Title: Q59E90 Alpha-mannosidase in Homo sapiens

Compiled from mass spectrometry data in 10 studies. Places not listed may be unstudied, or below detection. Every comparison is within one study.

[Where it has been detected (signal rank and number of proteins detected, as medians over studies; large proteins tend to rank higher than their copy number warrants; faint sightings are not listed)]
* organotypic epidermis | #1200 of 6700 (1 study)
* coronary artery smooth muscle cells | #1500 of 3700 (2 studies, 1100 to 1900)
* blood platelets | #1700 of 4100 (1 study)
* HMC3 cells | #2400 of 8200 (1 study)
* gingival fibroblasts (Homo sapiens with Human alphaherpesvirus 1) | #2300 of 5200 (1 study)
* T24 cells | #3200 of 5700 (1 study)

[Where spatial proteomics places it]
* lysosome | HEK293 cells

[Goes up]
* human induced pluripotent stem cells undergoing hepatogenic differentiation; day 12 of HC3X differentiation vs day 0 undifferentiated: 3.9-fold (n=4)
* human induced pluripotent stem cells undergoing hepatogenic differentiation; day 20 of HC3X differentiation vs day 0 undifferentiated: 3.6-fold (n=4)

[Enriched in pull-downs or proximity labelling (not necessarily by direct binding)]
* probe-labelled protein enrichments from human HEK293T cells; N3pSof probe (100 µM) vs DMSO: 2.5-fold (n=4)
* probe-labelled protein enrichments from human HEK293T cells; N3pSof probe (200 µM) vs DMSO: 4.5-fold (n=4)
* probe-labelled protein enrichments from human HEK293T cells; proN6pA probe (100 µM) vs DMSO: 61-fold (n=4)